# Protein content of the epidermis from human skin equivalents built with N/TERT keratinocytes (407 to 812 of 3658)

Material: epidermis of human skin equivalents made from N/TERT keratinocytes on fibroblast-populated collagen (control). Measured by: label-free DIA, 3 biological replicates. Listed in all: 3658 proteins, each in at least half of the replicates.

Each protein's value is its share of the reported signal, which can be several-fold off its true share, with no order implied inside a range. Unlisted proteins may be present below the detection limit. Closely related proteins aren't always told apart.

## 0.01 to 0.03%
* ABCE1 – ATP-binding cassette sub-family E member 1
* ACADVL – Very long-chain specific acyl-CoA dehydrogenase, mitochondrial
* ACO2 – Aconitate hydratase, mitochondrial
* ACOT7 – Cytosolic acyl coenzyme A thioester hydrolase
* ACTR1A/ACTR1B – Alpha-centractin
* ADH5 – Alcohol dehydrogenase class-3
* AEBP1 – Adipocyte enhancer-binding protein 1
* AIMP1 – Aminoacyl tRNA synthase complex-interacting multifunctional protein 1
* AIMP2 – Aminoacyl tRNA synthase complex-interacting multifunctional protein 2
* AK1 – Adenylate kinase isoenzyme 1
* AK2 – Adenylate kinase 2, mitochondrial
* AKR1A1 – Aldo-keto reductase family 1 member A1
* ALDH4A1 – Delta-1-pyrroline-5-carboxylate dehydrogenase, mitochondrial
* ALYREF – THO complex subunit 4
* ANP32B – Acidic leucine-rich nuclear phosphoprotein 32 family member B
* ANPEP – Aminopeptidase N
* ANXA3 – Annexin A3
* ANXA7 – Annexin A7
* AP1B1 – AP-1 complex subunit beta-1
* APEH – Acylamino-acid-releasing enzyme
* APEX1 – DNA repair nuclease/redox regulator APEX1
* ARCN1 – Coatomer subunit delta
* ARF3/ARF1 – ADP-ribosylation factor 3
* ARF4 – ADP-ribosylation factor 4
* ARG1 – Arginase-1
* ARHGAP1 – Rho GTPase-activating protein 1
* ARPC1A – Actin-related protein 2/3 complex subunit 1A
* ARPC3 – Actin-related protein 2/3 complex subunit 3
* ATIC – Bifunctional purine biosynthesis protein ATIC
* ATP1A1 – Sodium/potassium-transporting ATPase subunit alpha-1
* ATP1B3 – Sodium/potassium-transporting ATPase subunit beta-3
* ATP5F1D – ATP synthase F(1) complex subunit delta, mitochondrial
* ATP5ME – ATP synthase F(0) complex subunit e, mitochondrial
* ATP5MG – ATP synthase F(0) complex subunit g, mitochondrial
* ATP5PD – ATP synthase peripheral stalk subunit d, mitochondrial
* ATP5PF – ATP synthase peripheral stalk subunit F6, mitochondrial
* ATP5PO – ATP synthase peripheral stalk subunit OSCP, mitochondrial
* ATP6V1B2 – V-type proton ATPase subunit B, brain isoform
* ATP6V1E1 – V-type proton ATPase subunit E 1
* B2M – Beta-2-microglobulin
* BAG3 – BAG family molecular chaperone regulator 3
* BAIAP2 – BAR/IMD domain-containing adapter protein 2
* BASP1 – Brain acid soluble protein 1
* BLOC1S4 – Biogenesis of lysosome-related organelles complex 1 subunit 4
* BLVRA – Biliverdin reductase A
* BLVRB – Flavin reductase (NADPH)
* C1QBP – Complement component 1 Q subcomponent-binding protein, mitochondrial
* C6orf132 – Uncharacterized protein C6orf132
* CALD1 – Caldesmon
* CALU – Calumenin
* CAPN2 – Calpain-2 catalytic subunit
* CAPNS2 – Calpain small subunit 2
* CAPRIN1 – Caprin-1
* CARHSP1 – Calcium-regulated heat-stable protein 1
* CAST – Calpastatin
* CAT – Catalase
* CDC37 – Hsp90 co-chaperone Cdc37
* CDC42 – Cell division control protein 42 homolog
* CDH1 – Cadherin-1
* CFL2/CFL1 – Cofilin-2
* CHMP4B – Charged multivesicular body protein 4b
* CHMP5 – Charged multivesicular body protein 5
* CIRBP – Cold-inducible RNA-binding protein
* CKAP4 – Cytoskeleton-associated protein 4
* CKB – Creatine kinase B-type
* CKMT2/CKMT1A – Creatine kinase S-type, mitochondrial
* CLIC4 – Chloride intracellular channel protein 4
* CLINT1 – Clathrin interactor 1
* CLTB – Clathrin light chain B
* CNN2 – Calponin-2
* CNN3 – Calponin-3
* COMT – Catechol O-methyltransferase
* COPA – Coatomer subunit alpha
* COPB2 – Coatomer subunit beta'
* CORO1B – Coronin-1B
* COX6B1 – Cytochrome c oxidase subunit 6B1
* CREG1 – Protein CREG1
* CRK – Adapter molecule crk
* CRKL – Crk-like protein
* CRYBG1 – Beta/gamma crystallin domain-containing protein 1
* CRYZ – Quinone oxidoreductase
* CS – Citrate synthase, mitochondrial
* CSE1L – Exportin-2
* CST3 – Cystatin-C
* CTNNA1 – Catenin alpha-1
* CTNNB1 – Catenin beta-1
* CTNND1 – Catenin delta-1
* CTSB – Cathepsin B
* CUTA – Protein CutA
* CYB5R1 – NADH-cytochrome b5 reductase 1
* CYB5R3 – NADH-cytochrome b5 reductase 3
* DARS1 – Aspartate--tRNA ligase, cytoplasmic
* DAZAP1 – DAZ-associated protein 1
* DBNL – Drebrin-like protein
* DCTN2 – Dynactin subunit 2
* DDB1 – DNA damage-binding protein 1
* DDT – D-dopachrome decarboxylase
* DDX17 – Probable ATP-dependent RNA helicase DDX17
* DDX3X – ATP-dependent RNA helicase DDX3X
* DDX3Y/DDX3X – ATP-dependent RNA helicase DDX3Y
* DDX5 – Probable ATP-dependent RNA helicase DDX5
* DDX6 – Probable ATP-dependent RNA helicase DDX6
* DGKA – Diacylglycerol kinase alpha
* DHX15 – ATP-dependent RNA helicase DHX15
* DHX9 – ATP-dependent RNA helicase A
* DLD – Dihydrolipoyl dehydrogenase, mitochondrial
* DLST – Dihydrolipoyllysine-residue succinyltransferase component of 2-oxoglutarate dehydrogenase complex, mitochondrial
* DNAJA2 – DnaJ homolog subfamily A member 2
* DNAJB1 – DnaJ homolog subfamily B member 1
* DPYSL2 – Dihydropyrimidinase-related protein 2
* DSC2 – Desmocollin-2
* DYNC1H1 – Cytoplasmic dynein 1 heavy chain 1
* ECHS1 – Enoyl-CoA hydratase, mitochondrial
* ECPAS – Proteasome adapter and scaffold protein ECM29
* EDF1 – Endothelial differentiation-related factor 1
* EIF1B/EIF1 – Eukaryotic translation initiation factor 1b
* EIF2S1 – Eukaryotic translation initiation factor 2 subunit 1
* EIF2S2 – Eukaryotic translation initiation factor 2 subunit 2
* EIF2S3B/EIF2S3 – Eukaryotic translation initiation factor 2 subunit 3B
* EIF3A – Eukaryotic translation initiation factor 3 subunit A
* EIF3C/EIF3CL – Eukaryotic translation initiation factor 3 subunit C
* EIF3D – Eukaryotic translation initiation factor 3 subunit D
* EIF3F – Eukaryotic translation initiation factor 3 subunit F
* EIF3J – Eukaryotic translation initiation factor 3 subunit J
* EIF3L – Eukaryotic translation initiation factor 3 subunit L
* EIF4A2 – Eukaryotic initiation factor 4A-II
* EIF4A3 – Eukaryotic initiation factor 4A-III
* EIF4B – Eukaryotic translation initiation factor 4B
* ENSA – Alpha-endosulfine
* EPRS1 – Bifunctional glutamate/proline--tRNA ligase
* EPS8L2 – Epidermal growth factor receptor kinase substrate 8-like protein 2
* ERH – Enhancer of rudimentary homolog
* ERP29 – Endoplasmic reticulum resident protein 29
* ETF1 – Eukaryotic peptide chain release factor subunit 1
* ETFB – Electron transfer flavoprotein subunit beta
* EVPLL/EVPL – Envoplakin-like protein
* EWSR1 – RNA-binding protein EWS
* FAHD1 – Oxaloacetate tautomerase FAHD1, mitochondrial
* FAM83H – Protein FAM83H
* FBL – rRNA 2'-O-methyltransferase fibrillarin
* FDPS – Farnesyl pyrophosphate synthase
* FH – Fumarate hydratase, mitochondrial
* FKBP3 – Peptidyl-prolyl cis-trans isomerase FKBP3
* FKBP4 – Peptidyl-prolyl cis-trans isomerase FKBP4
* FKBP9 – Peptidyl-prolyl cis-trans isomerase FKBP9
* FUBP1 – Far upstream element-binding protein 1
* FUS – RNA-binding protein FUS
* G6PD – Glucose-6-phosphate 1-dehydrogenase
* GAR1 – H/ACA ribonucleoprotein complex subunit 1
* GARS1 – Glycine--tRNA ligase
* GET3 – ATPase GET3
* GFUS – GDP-L-fucose synthase
* GLOD4 – Glyoxalase domain-containing protein 4
* GLRX3 – Glutaredoxin-3
* GLTP – Glycolipid transfer protein
* GLUD1 – Glutamate dehydrogenase 1, mitochondrial
* GNG12 – Guanine nucleotide-binding protein G(I)/G(S)/G(O) subunit gamma-12
* GOT1 – Aspartate aminotransferase, cytoplasmic
* GPI – Glucose-6-phosphate isomerase
* GRHPR – Glyoxylate reductase/hydroxypyruvate reductase
* GYG1 – Glycogenin-1
* H1-3/H1-4/H1-2 – Histone H1.3
* HEBP2 – Heme-binding protein 2
* HEXB – Beta-hexosaminidase subunit beta
* HK1 – Hexokinase-1
* HMGA1 – High mobility group protein HMG-I/HMG-Y
* HMGB1 – High mobility group protein B1
* HMGB2 – High mobility group protein B2
* HMGCS1 – Hydroxymethylglutaryl-CoA synthase, cytoplasmic
* HNRNPCL3/HNRNPC/HNRNPCL2/… – Heterogeneous nuclear ribonucleoprotein C-like 3
* HNRNPH2 – Heterogeneous nuclear ribonucleoprotein H2
* HNRNPL – Heterogeneous nuclear ribonucleoprotein L
* HNRNPR – Heterogeneous nuclear ribonucleoprotein R
* HNRNPUL2 – Heterogeneous nuclear ribonucleoprotein U-like protein 2
* HOPX – Homeodomain-only protein
* HP1BP3 – Heterochromatin protein 1-binding protein 3
* HSD17B4 – Peroxisomal multifunctional enzyme type 2
* HSPA2 – Heat shock-related 70 kDa protein 2
* HSPA4L – Heat shock 70 kDa protein 4L
* HSPG2 – Basement membrane-specific heparan sulfate proteoglycan core protein
* IDE – Insulin-degrading enzyme
* IDH2 – Isocitrate dehydrogenase [NADP], mitochondrial
* IFI16 – Gamma-interferon-inducible protein 16
* IFI35 – Interferon-induced 35 kDa protein
* IL1RN – Interleukin-1 receptor antagonist protein
* ILF2 – Interleukin enhancer-binding factor 2
* IMUP – Immortalization up-regulated protein
* ITGA6 – Integrin alpha-6
* ITGB4 – Integrin beta-4
* JPT2 – Jupiter microtubule associated homolog 2
* KARS1 – Lysine--tRNA ligase
* KHDRBS1 – KH domain-containing, RNA-binding, signal transduction-associated protein 1
* KHSRP – Far upstream element-binding protein 2
* KIF5B – Kinesin-1 heavy chain
* KLK10 – Kallikrein-10
* KLK14 – Kallikrein-14
* KLK7 – Kallikrein-7
* KPNA4/KPNA3 – Importin subunit alpha-3
* KPNB1 – Importin subunit beta-1
* KRT2 – Keratin, type II cytoskeletal 2 epidermal
* KRT75 – Keratin, type II cytoskeletal 75
* KRT78 – Keratin, type II cytoskeletal 78
* KRT8 – Keratin, type II cytoskeletal 8
* KRT80 – Keratin, type II cytoskeletal 80
* KRT9 – Keratin, type I cytoskeletal 9
* LAMB3 – Laminin subunit beta-3
* LAMP2 – Lysosome-associated membrane glycoprotein 2
* LANCL1 – Glutathione S-transferase LANCL1
* LAP3 – Cytosol aminopeptidase
* LARS1 – Leucine--tRNA ligase, cytoplasmic
* LASP1 – LIM and SH3 domain protein 1
* LGALS3BP – Galectin-3-binding protein
* LGALSL – Galectin-related protein
* LIMA1 – LIM domain and actin-binding protein 1
* LMNB2 – Lamin-B2
* LRRC47 – Leucine-rich repeat-containing protein 47
* LSM3 – U6 snRNA-associated Sm-like protein LSm3
* LYPD3 – Ly6/PLAUR domain-containing protein 3
* LYPLA1 – Acyl-protein thioesterase 1
* MACF1 – Microtubule-actin cross-linking factor 1, isoforms 1/2/3/4/5
* MACROH2A1 – Core histone macro-H2A.1
* MAPK1 – Mitogen-activated protein kinase 1
* MAPRE1 – Microtubule-associated protein RP/EB family member 1
* MAT2A – S-adenosylmethionine synthase isoform type-2
* MATR3 – Matrin-3
* MCTS1/MCTS2 – Malignant T-cell-amplified sequence 1
* ME1 – NADP-dependent malic enzyme
* MTHFD1 – C-1-tetrahydrofolate synthase, cytoplasmic
* MVK – Mevalonate kinase
* MX1 – Interferon-induced GTP-binding protein Mx1
* MYH10 – Myosin-10
* MYL9/MYL12A/MYL12B – Myosin regulatory light polypeptide 9
* NAGK – N-acetyl-D-glucosamine kinase
* NARS1 – Asparagine--tRNA ligase, cytoplasmic
* NCCRP1 – F-box only protein 50
* NDUFA8 – NADH dehydrogenase [ubiquinone] 1 alpha subcomplex subunit 8
* NEDD8 – Ubiquitin-like protein NEDD8
* NIBAN2 – Protein Niban 2
* NKRF – NF-kappa-B-repressing factor
* NME3 – Nucleoside diphosphate kinase 3
* NNMT – Nicotinamide N-methyltransferase
* NONO – Non-POU domain-containing octamer-binding protein
* NPEPPS – Puromycin-sensitive aminopeptidase
* NPEPPSL1/NPEPPS – Puromycin-sensitive aminopeptidase-like protein
* NSFL1C – NSFL1 cofactor p47
* NUDC – Nuclear migration protein nudC
* NUDT5 – ADP-sugar pyrophosphatase
* NUTF2 – Nuclear transport factor 2
* OLA1 – Obg-like ATPase 1
* OSTF1 – Osteoclast-stimulating factor 1
* OTUB1 – Ubiquitin thioesterase OTUB1
* PABPN1/BCL2L2 – Polyadenylate-binding protein 2
* PAICS – Bifunctional phosphoribosylaminoimidazole carboxylase/phosphoribosylaminoimidazole succinocarboxamide synthetase
* PALLD – Palladin
* PCBP2 – Poly(rC)-binding protein 2
* PCMT1 – Protein-L-isoaspartate(D-aspartate) O-methyltransferase
* PCNA – Proliferating cell nuclear antigen
* PDAP1 – 28 kDa heat- and acid-stable phosphoprotein
* PDIA4 – Protein disulfide-isomerase A4
* PDXK – Pyridoxal kinase
* PEA15 – Astrocytic phosphoprotein PEA-15
* PITPNB – Phosphatidylinositol transfer protein beta isoform
* PLCD1 – 1-phosphatidylinositol 4,5-bisphosphate phosphodiesterase delta-1
* PMVK – Phosphomevalonate kinase
* PPCS – Phosphopantothenate--cysteine ligase
* PPP1CB – Serine/threonine-protein phosphatase PP1-beta catalytic subunit
* PPP1CC/PPP1CA/PPP1CB – Serine/threonine-protein phosphatase PP1-gamma catalytic subunit
* PPP1R13L – RelA-associated inhibitor
* PPP1R18 – Phostensin
* PRELP – Prolargin
* PREP – Prolyl endopeptidase
* PRKCSH – Glucosidase 2 subunit beta
* PRXL2A – Peroxiredoxin-like 2A
* PSAT1 – Phosphoserine aminotransferase
* PSMA2 – Proteasome subunit alpha type-2
* PSMA5 – Proteasome subunit alpha type-5
* PSMA6 – Proteasome subunit alpha type-6
* PSMC1 – 26S proteasome regulatory subunit 4
* PSMC2 – 26S proteasome regulatory subunit 7
* PSMC4 – 26S proteasome regulatory subunit 6B
* PSMC5 – 26S proteasome regulatory subunit 8
* PSMC6 – 26S proteasome regulatory subunit 10B
* PSMD11 – 26S proteasome non-ATPase regulatory subunit 11
* PSMD12 – 26S proteasome non-ATPase regulatory subunit 12
* PSMD13 – 26S proteasome non-ATPase regulatory subunit 13
* PSMD14 – 26S proteasome non-ATPase regulatory subunit 14
* PSMD2 – 26S proteasome non-ATPase regulatory subunit 2
* PSMD3 – 26S proteasome non-ATPase regulatory subunit 3
* PSMD4 – 26S proteasome non-ATPase regulatory subunit 4
* PSMD7 – 26S proteasome non-ATPase regulatory subunit 7
* PSMD8 – 26S proteasome non-ATPase regulatory subunit 8
* PSME2 – Proteasome activator complex subunit 2
* PTPA – Serine/threonine-protein phosphatase 2A activator
* PYM1 – Partner of Y14 and mago
* QARS1 – Glutamine--tRNA ligase
* RAB10 – Ras-related protein Rab-10
* RAB1C/RAB1A/RAB1B – Putative Ras-related protein Rab-1C
* RAB25 – Ras-related protein Rab-25
* RAB7A – Ras-related protein Rab-7a
* RAD23A/RAD23B – UV excision repair protein RAD23 homolog A
* RARS1 – Arginine--tRNA ligase, cytoplasmic
* RBM3 – RNA-binding protein 3
* RBM8A – RNA-binding protein 8A
* RCC2 – Protein RCC2
* REXO2 – Oligoribonuclease, mitochondrial
* RNASE7 – Ribonuclease 7
* RPL13AP3/RPL13A – Putative ribosomal protein uL13-like
* RPL18 – Large ribosomal subunit protein eL18
* RPL18A – Large ribosomal subunit protein eL20
* RPL21 – Large ribosomal subunit protein eL21
* RPL24 – Large ribosomal subunit protein eL24
* RPL26/RPL26L1 – Large ribosomal subunit protein uL24
* RPL28 – Large ribosomal subunit protein eL28
* RPL29 – Large ribosomal subunit protein eL29
* RPL35 – Large ribosomal subunit protein uL29
* RPL36 – Large ribosomal subunit protein eL36
* RPL7 – Large ribosomal subunit protein uL30
* RPN1 – Dolichyl-diphosphooligosaccharide--protein glycosyltransferase subunit 1
* RPS10P5/RPS10 – Putative ribosomal protein eS10-like
* RPS3A – Small ribosomal subunit protein eS1
* RPS6 – Small ribosomal subunit protein eS6
* RTCB – RNA-splicing ligase RtcB homolog
* RTRAF – RNA transcription, translation and transport factor protein
* RUVBL1 – RuvB-like 1
* RUVBL2 – RuvB-like 2
* S100A4 – Protein S100-A4
* SBDS – Ribosome maturation protein SBDS
* SCP2 – Sterol carrier protein 2
* SEPTIN7 – Septin-7
* SERPINB1 – Leukocyte elastase inhibitor
* SERPINB12 – Serpin B12
* SF3A3 – Splicing factor 3A subunit 3
* SHMT2 – Serine hydroxymethyltransferase, mitochondrial
* SKP1 – S-phase kinase-associated protein 1
* SLC25A6 – ADP/ATP translocase 3
* SNRPB/SNRPN – Small nuclear ribonucleoprotein-associated proteins B and B'
* SNRPD2 – Small nuclear ribonucleoprotein Sm D2
* SNRPD3 – Small nuclear ribonucleoprotein Sm D3
* SNRPE – Small nuclear ribonucleoprotein E
* SNRPGP15/SNRPG – Putative small nuclear ribonucleoprotein G-like protein 15
* SNX12 – Sorting nexin-12
* SOD2 – Superoxide dismutase [Mn], mitochondrial
* SPINK5 – Serine protease inhibitor Kazal-type 5
* SPTBN1 – Spectrin beta chain, non-erythrocytic 1
* SQOR – Sulfide:quinone oxidoreductase, mitochondrial
* SRI – Sorcin
* SRP14 – Signal recognition particle 14 kDa protein
* SRSF3 – Serine/arginine-rich splicing factor 3
* SRSF7 – Serine/arginine-rich splicing factor 7
* SSB – Lupus La protein
* SSBP1 – Single-stranded DNA-binding protein, mitochondrial
* SSR1 – Translocon-associated protein subunit alpha
* SSR4 – Translocon-associated protein subunit delta
* ST13/ST13P5 – Hsc70-interacting protein
* ST13P4/ST13/ST13P5 – Putative protein FAM10A4
* STAT1 – Signal transducer and activator of transcription 1-alpha/beta
* STMN1 – Stathmin
* STRBP/ILF3 – Spermatid perinuclear RNA-binding protein
* SUCLG1 – Succinate--CoA ligase [ADP/GDP-forming] subunit alpha, mitochondrial
* TACSTD2 – Tumor-associated calcium signal transducer 2
* TAGLN – Transgelin
* TARS1 – Threonine--tRNA ligase 1, cytoplasmic
* TBCA – Tubulin-specific chaperone A
* TES – Testin
* TFG – Protein TFG
* TLN1 – Talin-1
* TMOD3 – Tropomodulin-3
* TNKS1BP1 – 182 kDa tankyrase-1-binding protein
* TOLLIP – Toll-interacting protein
* TOMM22 – Mitochondrial import receptor subunit TOM22 homolog
* TPD52 – Tumor protein D52
* TPM1 – Tropomyosin alpha-1 chain
* TPP1 – Tripeptidyl-peptidase 1
* TPT1 – TPT1-like protein
* TRIM25 – E3 ubiquitin/ISG15 ligase TRIM25
* TTLL12 – Tubulin--tyrosine ligase-like protein 12
* TUBA1C – Tubulin alpha-1C chain
* TUBB3 – Tubulin beta-3 chain
* TUBB4A/TUBB6 – Tubulin beta-4A chain
* TWF1 – Twinfilin-1
* TXNDC5 – Thioredoxin domain-containing protein 5
* U2AF2 – Splicing factor U2AF 65 kDa subunit
* UBE2I – SUMO-conjugating enzyme UBC9
* UBE2L3 – Ubiquitin-conjugating enzyme E2 L3
* UBE2L5/UBE2L3 – Ubiquitin-conjugating enzyme E2 L5
* UBE2N – Ubiquitin-conjugating enzyme E2 N
* UBE2V1 – Ubiquitin-conjugating enzyme E2 variant 1
* UCHL3 – Ubiquitin carboxyl-terminal hydrolase isozyme L3
* UFM1 – Ubiquitin-fold modifier 1
* UGP2 – UTP--glucose-1-phosphate uridylyltransferase
* UQCRB – Cytochrome b-c1 complex subunit 7
* UQCRC1 – Cytochrome b-c1 complex subunit 1, mitochondrial
* UQCRFS1P1/UQCRFS1 – Putative cytochrome b-c1 complex subunit Rieske-like protein 1
* USP14 – Ubiquitin carboxyl-terminal hydrolase 14
* VARS1 – Valine--tRNA ligase
* VAT1 – Synaptic vesicle membrane protein VAT-1 homolog
* VPS26A – Vacuolar protein sorting-associated protein 26A
* VPS29 – Vacuolar protein sorting-associated protein 29
* VPS35 – Vacuolar protein sorting-associated protein 35
* VPS4B – Vacuolar protein sorting-associated protein 4B
* VTA1 – Vacuolar protein sorting-associated protein VTA1 homolog
* WFDC12 – WAP four-disulfide core domain protein 12
* YARS1 – Tyrosine--tRNA ligase, cytoplasmic
* YBX1 – Y-box-binding protein 1
* YBX3 – Y-box-binding protein 3
* ZYX – Zyxin